== LacCer 18:1;O2/16:0 ==

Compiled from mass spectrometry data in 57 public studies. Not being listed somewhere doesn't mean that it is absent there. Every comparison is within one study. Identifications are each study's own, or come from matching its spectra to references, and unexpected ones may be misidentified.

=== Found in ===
blood plasma (Homo sapiens)  14 studies
blood plasma (Mus musculus)  4 studies
liver (Mus musculus)  4 studies
blood serum (Mus musculus)  3 studies
blood serum (Homo sapiens)  2 studies
feces (Homo sapiens)  2 studies
iPSC-derived microglia (Homo sapiens)  2 studies
peritoneal macrophages (Mus musculus)  2 studies
bone marrow-derived macrophages (Mus musculus)  2 studies
blood plasma (Bos taurus)  1 study
follicular fluid (Bos taurus)  1 study
skeletal muscle (Bos taurus)  1 study
duodenum (Canis lupus familiaris)  1 study
ileum (Canis lupus familiaris)  1 study
blood plasma (Canis lupus familiaris)  1 study
MDCK cells (Canis lupus familiaris)  1 study
fruit (Fragaria x ananassa)  1 study
subcutaneous adipose tissue (Homo sapiens)  1 study
visceral adipose tissue (Homo sapiens)  1 study
urine (Homo sapiens)  1 study
liver (Homo sapiens)  1 study
dermal fibroblasts (Homo sapiens)  1 study
CD4+ T cells (Homo sapiens)  1 study
breast milk (Homo sapiens)  1 study
jejunum lumen (Homo sapiens)  1 study
fallopian tube epithelial cells (Homo sapiens)  1 study
ovarian cancer cells (Homo sapiens)  1 study
HEK293 cells (Homo sapiens)  1 study
juvenile whole animal (Metacarcinus magister)  1 study
whole animal (Metacarcinus magister)  1 study
proximal small intestine (Mus musculus)  1 study
gastric antrum (Mus musculus)  1 study
gastric corpus (Mus musculus)  1 study
liver tumor (Mus musculus)  1 study
blood plasma (Mus musculus with Plasmodium chabaudi)  1 study
cortical neurons (Mus musculus)  1 study
blood serum (Mus musculus with Toxoplasma gondii)  1 study
cultured kidney cells (Mus musculus)  1 study
retina (Mus musculus)  1 study
choroid/RPE (Mus musculus)  1 study
brain (Mus musculus)  1 study
cortex (Mus musculus)  1 study
right ventricle (Rattus norvegicus)  1 study
blood plasma (Rattus norvegicus)  1 study
feces (microbial community with Homo sapiens)  1 study

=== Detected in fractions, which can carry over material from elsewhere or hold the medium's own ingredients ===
corpus luteum, lipid droplets (Bos taurus)  1 study
culture medium (Cricetulus griseus)  1 study
gastric antrum, isolated glands (Mus musculus)  1 study
gastric corpus, isolated glands (Mus musculus)  1 study

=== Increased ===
plasma of female 129S1/SvImJ mice | Plasmodium chabaudi infection vs uninfected | 5.3x (n=6)
plasma of female NZO/HILtJ mice | Plasmodium chabaudi infection vs uninfected | 2.3x (n=10)
serum of adult male C57BL/6 mice | Toxoplasma gondii infection (7 weeks) vs uninfected | 3.6x (n=8)
CD4+ T cells from human umbilical cord blood activated with anti-CD3/anti-CD28 in culture | Th17 differentiation vs Th0 control | 1.9x (n=4)
liver of adult male C57BL/6J mice | high fat diet vs low fat diet, both with vehicle | 1.6x (n=10)
splenic B cells isolated from mice | SCAP knockout vs wild type, anti-CD40 24 h | 5.7x (n=4)

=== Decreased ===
blood plasma of rats fed a high-fat diet vs blood plasma of rats fed a low-fat control diet | high-fat diet vs low-fat control diet, before meal | 1.8x (n=10)
blood plasma of rats fed a high-fat diet vs blood plasma of rats fed a low-fat control diet | high-fat diet vs low-fat control diet, after meal | 2.3x (n=10)
breast milk of lactating women | 3 months after delivery vs at delivery | 4.9x (n=44)
mouse Ift88-null kidney cells | Ift88 knockout vs Ift88 rescue | 3x (n=6)
liver of adult male C57BL/6J mice | serine/glycine-free vs control high fat diet, both with vehicle | 1.5x (n=10)

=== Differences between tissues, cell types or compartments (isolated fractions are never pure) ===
Mus musculus | bone marrow-derived macrophages vs resident peritoneal macrophages | 2.2x higher (n=6)
Mus musculus | gastric corpus vs gastric antrum | 2.2x higher (n=6)
adipose tissue from colorectal cancer patients | visceral vs subcutaneous adipose tissue | 3.1x higher (n=59)